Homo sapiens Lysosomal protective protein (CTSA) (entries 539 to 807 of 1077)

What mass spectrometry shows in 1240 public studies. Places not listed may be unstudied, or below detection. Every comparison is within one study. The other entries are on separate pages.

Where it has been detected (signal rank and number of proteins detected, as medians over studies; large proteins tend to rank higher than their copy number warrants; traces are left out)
- SKM-1 cells  rank 2500 of 6000 (1 study)
- cardiac microtissue  rank 1800 of 3300 (1 study)
- HCT116 cells  rank 2400 of 5800 (27 studies, middle half 2000 to 2800)
- induced pluripotent stem cells  rank 2800 of 7800 (13 studies, middle half 2300 to 4300)
- HBEC3-KT cells  rank 2200 of 4600 (1 study)
- OVSAHO cells  rank 2300 of 5000 (1 study)
- fibroblasts (Homo sapiens with Murine respirovirus)  rank 2800 of 7300 (1 study)
- RPMI-8226 cells  rank 2500 of 6200 (2 studies, 1800 to 3300)
- VCaP cells  rank 2600 of 6300 (2 studies, 2100 to 3000)
- pancreas  rank 2600 of 6300 (2 studies, 1700 to 3500)
- carotid atherosclerotic plaque  rank 2200 of 4400 (1 study)
- SK-N-BE(2) cells  rank 2600 of 6600 (2 studies, 2500 to 2800)
- JSQ-3 cells  rank 1900 of 3300 (1 study)
- skull  rank 2300 of 5100 (1 study)
- Flp-In 293 cells  rank 2900 of 7700 (1 study)
- OKF6/TERT1 cells  rank 2100 of 4100 (1 study)
- KG-1 cells  rank 2500 of 6000 (1 study)
- gingival crevicular fluid (Homo sapiens with microbial community)  rank 1600 of 2500 (1 study)
- HL-60 cells  rank 2400 of 5400 (5 studies, 1200 to 2800)
- intracellular in epithelial cells (Pseudomonas aeruginosa with Homo sapiens)  rank 2100 of 4200 (1 study)
- RKO cells  rank 2600 of 6500 (6 studies, 1700 to 3600)
- skin tumor  rank 2600 of 6500 (1 study)
- LM2 cells  rank 2800 of 7400 (1 study)
- neural stem cells  rank 3000 of 8400 (2 studies, 2200 to 3900)
- brainstem organoids  rank 1800 of 3000 (1 study)
- NIH:OVCAR-3 cells  rank 2300 of 4900 (1 study)
- colon organoids  rank 1900 of 3300 (3 studies, 990 to 4100)
- right atrium  rank 2400 of 5300 (1 study)
- ERα-CALUX cells  rank 2300 of 4700 (1 study)
- MO3.13 cells  rank 1900 of 3200 (1 study)
- Merkel cell carcinoma xenograft tumor (Homo sapiens with Mus musculus)  rank 3500 of 11000 (1 study)
- endothelial cells  rank 2200 of 4300 (1 study)
- A549-hACE2 cells  rank 2800 of 6700 (1 study)
- embryonic stem cells  rank 2800 of 7100 (6 studies, 1500 to 4200)
- A1847 cells  rank 2200 of 4400 (1 study)
- pleura  rank 2500 of 5500 (1 study)
- MKN45 cells  rank 1700 of 2400 (1 study)
- low-grade serous ovarian cancer cells  rank 2000 of 3400 (1 study)
- PC-3 and PC-3M cells  rank 1700 of 2600 (1 study)
- HFFF-TERT fibroblasts (Homo sapiens with human cytomegalovirus)  rank 2600 of 5800 (1 study)
- prostate  rank 2300 of 4700 (2 studies, 1600 to 3000)
- iPSC-derived dopaminergic neurons  rank 3200 of 8800 (1 study)
- iPSC-derived cardiac cells  rank 2800 of 6800 (1 study)
- ES-2 cells  rank 2400 of 4800 (1 study)
- 22Rv1 cells  rank 2600 of 5600 (6 studies, 850 to 2800)
- NB4 cells  rank 2400 of 4900 (2 studies)
- subcutaneous adipose tissue  rank 2400 of 4800 (2 studies, 2200 to 2600)
- SiHa cells (Homo sapiens with Human papillomavirus type 16)  rank 2200 of 3900 (1 study)
- KM12L4a cells  rank 2600 of 5600 (1 study)
- PL45 cells  rank 1700 of 2500 (1 study)
- SW1990 cells  rank 2900 of 7000 (1 study)
- H460 cells  rank 2800 of 6500 (1 study)
- T-REx-293 cells  rank 2900 of 7100 (2 studies, 2500 to 3300)
- left atrium  rank 2500 of 5300 (1 study)
- OCI-AML3 cells  rank 2300 of 4300 (3 studies, 1700 to 2500)
- paraganglioma  rank 2000 of 3500 (1 study)
- HSB-2 cells  rank 2000 of 3300 (1 study)
- LM3 cells  rank 2500 of 5300 (1 study)
- THP-1 cells (Homo sapiens with Mycobacterium marinum)  rank 1900 of 3100 (1 study)
- trophectoderm-like cells  rank 3300 of 8600 (1 study)
- skin-derived mast cells  rank 2300 of 4100 (1 study)
- SIG-M5 cells  rank 2700 of 5800 (1 study)
- LNCaP cells  rank 2900 of 6400 (4 studies, 2000 to 4000)
- ABC-1 cells  rank 2100 of 3300 (1 study)
- stem cell-derived cerebral organoids  rank 2700 of 5600 (1 study)
- heart  rank 2100 of 3500 (2 studies, 1700 to 2500)
- limbal epithelial stem cells  rank 2300 of 4100 (1 study)
- Jurkat cells  rank 2900 of 6500 (13 studies, middle half 2400 to 3600)
- HEK293 cells  rank 3000 of 6900 (31 studies, middle half 2300 to 3800)
- KMS-34 cells  rank 2500 of 4700 (1 study)
- cerebral cortex  rank 2700 of 5600 (3 studies, 2100 to 2800)
- A549-hACE2 cells (Homo sapiens with Severe acute respiratory syndrome coronavirus 2)  rank 3000 of 6700 (1 study)
- GP2d cells  rank 2900 of 6200 (1 study)
- OPM-2 cells  rank 3300 of 8100 (1 study)
- glioblastoma tumor  rank 2100 of 3100 (1 study)
- femoral artery  rank 2200 of 3600 (1 study)
- SeAx cells  rank 2200 of 3500 (1 study)
- SET-2 cells  rank 2800 of 5900 (1 study)
- T-ALL cells  rank 3200 of 7500 (1 study)
- HAP1 cells  rank 3100 of 7100 (9 studies, middle half 3000 to 4100)
- renal proximal tubular epithelial cells (Homo sapiens with BK polyomavirus)  rank 3200 of 7500 (1 study)
- NCI-H660 cells  rank 3600 of 9500 (1 study)
- SCC-25 cells  rank 2100 of 3300 (1 study)
- MAST109 cells  rank 3500 of 8700 (1 study)
- mitral valve  rank 2000 of 3000 (1 study)
- cancer cell lines  rank 3100 of 6900 (2 studies, 1500 to 4800)
- OV81.2 cells  rank 3200 of 7200 (1 study)
- high-grade glioma  rank 2600 of 4600 (1 study)
- HMy2.C1R cells  rank 3300 of 7700 (1 study)
- SCaBER cells  rank 2800 of 5400 (1 study)
- thyroid gland  rank 2400 of 4100 (2 studies, 2000 to 2900)
- MUTZ-3 cells  rank 2500 of 4200 (1 study)
- brain organoids (Homo sapiens with Oropouche virus)  rank 2800 of 5200 (1 study)
- exocrine pancreas  rank 2900 of 5800 (2 studies, 1800 to 4000)
- prostate cancer organoids  rank 3200 of 7100 (1 study)
- SQ20B cells  rank 2200 of 3200 (1 study)
- PEER cells  rank 2200 of 3400 (1 study)
- pancreatic tumor epithelium  rank 2200 of 3200 (1 study)
- MDA-MB-468 cells  rank 2900 of 5600 (5 studies, 1700 to 3000)
- hESC-derived organoids  rank 3300 of 7200 (1 study)
- hippocampus  rank 2500 of 4100 (1 study)
- bladder cancer cell lines  rank 2700 of 4900 (1 study)
- breast  rank 3200 of 6600 (2 studies, 3000 to 3400)
- stem cell-derived cardiomyocyte aggregates  rank 2400 of 4000 (1 study)
- renal proximal tubular epithelial cells  rank 3400 of 7500 (1 study)
- LS174T cells  rank 2700 of 4700 (2 studies, 1900 to 3500)
- HEK293 Flp-In cells  rank 3600 of 8400 (1 study)
- right atrial appendage  rank 2500 of 3900 (1 study)
- induced neurons  rank 3400 of 7600 (3 studies, 540 to 3500)
- HEL92.1.7 cells  rank 3000 of 5800 (1 study)
- AMO-1 cells  rank 2900 of 5300 (1 study)
- memory T cells  rank 2900 of 5500 (1 study)
- SD-1 cells  rank 3000 of 5700 (1 study)
- KG-1a cells  rank 3100 of 6000 (1 study)
- NCI-H1568 cells  rank 3300 of 7200 (1 study)
- GSC456 glioblastoma stem cells  rank 3300 of 7000 (1 study)
- HEK293T cells  rank 3100 of 6300 (26 studies, middle half 2300 to 3500)
- HLE-B3 cells  rank 2700 of 4600 (1 study)
- tumor pericytes  rank 3000 of 5600 (1 study)
- A549-ACE2 cells  rank 3000 of 5700 (3 studies, 2200 to 3900)
- HK-2 cells (Homo sapiens with Severe acute respiratory syndrome coronavirus 2)  rank 2600 of 4300 (1 study)
- THP-1 cells (Homo sapiens with Semliki Forest virus)  rank 2800 of 4900 (1 study)
- esophagus  rank 2500 of 3800 (2 studies, 1200 to 3800)
- SK-HEP-1 cells  rank 2400 of 3600 (1 study)
- A549-ACE2 cells (Homo sapiens with Severe acute respiratory syndrome coronavirus 2)  rank 3100 of 5700 (3 studies, 2700 to 3600)
- A549 cells (Homo sapiens with Severe acute respiratory syndrome coronavirus 2)  rank 2700 of 4500 (3 studies, 2100 to 3100)
- SCC13 cells  rank 2700 of 4400 (1 study)
- left ventricle  rank 3100 of 5600 (4 studies, 2400 to 3500)
- colorectal adenoma  rank 3200 of 6300 (2 studies, 2900 to 3600)
- HD-MB03 cells  rank 2700 of 4300 (2 studies, 2300 to 3100)
- heart left ventricle  rank 3400 of 6800 (2 studies, 3300 to 3500)
- JJN-3 cells  rank 3800 of 8400 (1 study)
- SK-N-BE(2) cells (Homo sapiens with Human alphaherpesvirus 3)  rank 3100 of 5600 (1 study)
- A549 cells (Homo sapiens with Influenza B virus)  rank 3000 of 5300 (1 study)
- naive T cells  rank 3100 of 5400 (1 study)
- 1BR3-hTERT cells  rank 3600 of 7400 (1 study)
- SEM cells  rank 3800 of 8100 (1 study)
- metastatic pancreatic ductal adenocarcinoma tumor  rank 3500 of 7000 (1 study)
- NBL-S cells  rank 2600 of 3900 (1 study)
- pancreatic islets  rank 2900 of 4700 (3 studies, 2300 to 3800)
- UM-UC-3 cells  rank 3000 of 5200 (1 study)
- PEO1 cells  rank 3300 of 6300 (1 study)
- iPSC-derived midbrain progenitor cells  rank 3500 of 6700 (1 study)
- MFM223 and MDA-MB-231 cells  rank 3500 of 6900 (1 study)
- WaGa cells (Homo sapiens with Merkel cell polyomavirus)  rank 2700 of 4200 (1 study)
- Ewing sarcoma xenograft tumors (Homo sapiens with Mus musculus)  rank 3200 of 5600 (1 study)
- LNCaP AI cells  rank 3500 of 6700 (1 study)
- iPSC-derived neuronal cells  rank 3800 of 7600 (1 study)
- UT-7 cells  rank 3300 of 5900 (1 study)
- embryoid bodies  rank 3700 of 7200 (1 study)
- cultured breast cell line  rank 3600 of 6900 (1 study)
- NCI-H929 cells  rank 4000 of 8500 (1 study)
- BeWo b30 cells  rank 2800 of 4000 (1 study)
- NT2-D1 cells  rank 3100 of 4800 (1 study)
- NALM-6 cells  rank 4000 of 8100 (1 study)
- pluripotent stem cells  rank 3400 of 5600 (1 study)
- cortical organoids  rank 3200 of 4900 (4 studies, 2300 to 3300)
- interventricular septum  rank 3400 of 5400 (1 study)
- T2 cells  rank 3100 of 4700 (1 study)
- QBI-293 cells  rank 3800 of 7000 (1 study)
- CD4+ T cells  rank 4100 of 7700 (2 studies, 3400 to 4700)
- JeKo-1 cells  rank 3500 of 5500 (1 study)
- sperm  rank 3300 of 5000 (3 studies, 2700 to 5000)
- RS4;11 cells  rank 3600 of 5800 (1 study)
- A2780 cells  rank 4100 of 7600 (2 studies)
- OCI-Ly1 cells  rank 4200 of 7900 (1 study)
- brain  rank 3700 of 5700 (2 studies, 3300 to 4100)
- thoracic aorta  rank 4000 of 6800 (1 study)
- Ramos cells  rank 3700 of 5500 (2 studies, 3000 to 4400)
- MOLT-4 cells  rank 3800 of 5600 (2 studies, 3300 to 4200)
- KBM-7 cells  rank 4400 of 7500 (1 study)
- A549-ACE2 cells (Homo sapiens with Severe acute respiratory syndrome-related coronavirus)  rank 3800 of 5700 (1 study)
- midbrain organoids  rank 4200 of 6300 (1 study)
- EGI-1 cells  rank 4000 of 5800 (1 study)
- medulloblastoma  rank 4700 of 7700 (2 studies, 3800 to 5500)
- urothelial cells (Homo sapiens with BK polyomavirus)  rank 4800 of 7500 (1 study)
- urothelial cells  rank 4800 of 7500 (1 study)
- PSN1 cells  rank 5400 of 8900 (1 study)
- prefrontal cortex  rank 5300 of 8500 (1 study)
- white matter  rank 4800 of 6900 (1 study)
- hippocampal graft (Homo sapiens with Mus musculus)  rank 5300 of 7600 (1 study)
- medulloblastoma tumor  rank 5600 of 8300 (1 study)

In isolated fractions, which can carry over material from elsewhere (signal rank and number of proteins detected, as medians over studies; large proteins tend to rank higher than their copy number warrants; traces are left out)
- A549 cells, late endosomes (Homo sapiens with Influenza A virus)  rank 69 of 7200 (1 study)
- IMR-90 cells, lysosomes  rank 36 of 1300 (1 study)
- Caco-2 cells, culture medium  rank 58 of 2100 (2 studies, 46 to 71)
- HEK293T cells, lysosomes  rank 77 of 2700 (1 study)
- KM12L4a cells, culture medium  rank 99 of 2700 (1 study)
- BT-549 cells, extracellular vesicles  rank 23 of 110 (1 study)
- AsPC-1 cells, culture medium  rank 89 of 1300 (1 study)
- HT-29 cells, culture medium  rank 120 of 2200 (1 study)
- HCC4018 cells, culture medium  rank 120 of 1500 (1 study)
- LN-229 cells, culture medium  rank 48 of 200 (1 study)
- A549 cells, early endosomes (Homo sapiens with Influenza A virus)  rank 320 of 7400 (1 study)
- MIA PaCa-2 cells, culture medium  rank 190 of 2500 (3 studies, 71 to 230)
- H3255 cells, culture medium  rank 110 of 840 (1 study)
- K562 cells, lysosomes  rank 260 of 3700 (1 study)
- MDA-MB-231 cells, culture medium  rank 240 of 2800 (2 studies, 180 to 290)
- DiFi cells, supermeres  rank 150 of 1100 (2 studies, 130 to 160)
- COLO 205 cells, culture medium  rank 210 of 2200 (1 study)
- LS1034 cells, culture medium  rank 340 of 5700 (1 study)
- blood plasma, extracellular vesicles  rank 190 of 1800 (2 studies, 120 to 260)
- H1975 cells, culture medium  rank 160 of 1200 (1 study)
- LN-308 cells, culture medium  rank 160 of 1100 (1 study)
- HaCaT cells, culture medium  rank 150 of 890 (2 studies)
- nasal epithelial cells, mucus  rank 330 of 4000 (1 study)
- platelets, secretome  rank 230 of 1900 (1 study)
- colorectal cancer organoids, culture medium  rank 330 of 3700 (1 study)
- JEG-3 cells, extracellular vesicles (Homo sapiens with Zika virus)  rank 220 of 1600 (1 study)
- PANC-1 cells, culture medium  rank 260 of 2000 (2 studies, 58 to 450)
- T98G cells, culture medium  rank 120 of 450 (1 study)
- kidney organoids, extracellular matrix  rank 350 of 3500 (1 study)
- HepG2 cells, culture medium  rank 200 of 1100 (1 study)
- urine, extracellular vesicles  rank 290 of 2200 (4 studies, 120 to 620)
- HBEC34-KT cells, culture medium  rank 450 of 5000 (1 study)
- ASC52telo cells, extracellular vesicles  rank 380 of 3700 (1 study)
- HT-29 cells, extracellular vesicles  rank 310 of 2300 (1 study)
- JEG-3 cells, extracellular vesicles  rank 260 of 1600 (1 study)
- ARPE-19 cells, extracellular vesicles  rank 270 of 1700 (1 study)
- RKO cells, culture medium  rank 310 of 2200 (1 study)
- HS-5 cells, culture medium  rank 290 of 1900 (1 study)
- HUVEC, culture medium  rank 370 of 3100 (1 study)
- engineered vascular tissue, ECM-enriched extract (guanidine)  rank 600 of 7800 (1 study)
- metastatic melanoma tissue, extracellular vesicles  rank 540 of 6000 (1 study)
- engineered vascular tissue, soluble extract  rank 620 of 8100 (1 study)
- WI-26 fibroblasts, culture medium  rank 310 of 2000 (1 study)
- fibroblasts, organelles  rank 580 of 6700 (1 study)
- pancreatic ductal adenocarcinoma cells, secretome  rank 410 of 3100 (1 study)
- LoVo cells, culture medium  rank 340 of 2100 (1 study)
- SW1573 cells, culture medium  rank 230 of 970 (1 study)
- U2OS cells, mitochondrial membranes  rank 450 of 3600 (1 study)
- bronchial epithelial cells, mucus  rank 480 of 4000 (1 study)
- glioblastoma cells, culture medium  rank 380 of 2400 (1 study)
- adipose-derived mesenchymal stromal cells, culture medium  rank 480 of 3700 (2 studies, 130 to 830)
- amniotic fluid, extracellular vesicles  rank 460 of 3400 (3 studies, 260 to 580)
- myotubes, culture medium  rank 400 of 2500 (1 study)
- Huh7 cells, polysomes  rank 270 of 1100 (1 study)
- fibroblasts, organelles (Homo sapiens with Murine respirovirus)  rank 670 of 6700 (1 study)
- pancreatic stellate cells, culture medium  rank 280 of 1100 (1 study)
- OMM2.5 cells, extracellular vesicles  rank 330 of 1600 (1 study)
- K562 cells, mitochondria insoluble fraction  rank 440 of 2700 (1 study)
- SUIT-2 cells, culture medium  rank 380 of 1900 (1 study)
- HNSCC cell lines, culture medium  rank 480 of 3000 (1 study)
- HCC4011 cells, culture medium  rank 260 of 850 (1 study)
- SK-N-AS cells, plasma membrane  rank 600 of 4400 (1 study)
- adipocytes, culture medium  rank 360 of 1600 (1 study)
- NCI-H358 tumoroids, extracellular matrix extract  rank 460 of 2500 (1 study)
- DiFi cells, extracellular nanoparticles  rank 340 of 1300 (1 study)
- SK-N-BE(2)-C cells, plasma membrane  rank 660 of 4900 (1 study)
- foreskin fibroblasts, nucleus  rank 640 of 4500 (1 study)
- Caco-2 cells, extracellular vesicles  rank 410 of 1700 (1 study)
- breast cancer cell lines, culture medium  rank 380 of 1500 (1 study)
- SW480 cells, culture medium  rank 610 of 3700 (2 studies, 190 to 1000)
- THP-1 cells, culture medium  rank 460 of 2000 (1 study)
- MIHA cells, extracellular vesicles  rank 450 of 1800 (1 study)
- brain microvascular endothelial cells, extracellular vesicles  rank 420 of 1500 (1 study)
- IMR-90 cells, soluble fraction  rank 960 of 7100 (1 study)
- foreskin fibroblasts, cytoplasm  rank 880 of 5900 (1 study)
- NBL-S cells, plasma membrane  rank 820 of 4800 (1 study)
- bronchoalveolar lavage fluid, depleted of abundant proteins  rank 480 of 1700 (1 study)
- pancreatic cancer cell lines, culture medium  rank 670 of 2900 (2 studies, 340 to 990)
- HCT116 cells, membranes  rank 760 of 3800 (1 study)
- SH-SY5Y cells, plasma membrane  rank 840 of 4600 (1 study)
- breast fibroblasts, extracellular vesicles  rank 550 of 1900 (1 study)
- K562 cells, lysosomal insoluble fraction  rank 790 of 3600 (1 study)
- colorectal cancer cell lines, culture medium  rank 870 of 4100 (1 study)
- K562 cells, mitochondria soluble fraction  rank 640 of 2200 (1 study)
- mesenchymal stromal cells, extracellular vesicles  rank 650 of 2200 (1 study)
- IMR-90 cells, insoluble fraction  rank 1200 of 7300 (1 study)
- pancreatic cancer cell lines, cell surface  rank 850 of 3600 (1 study)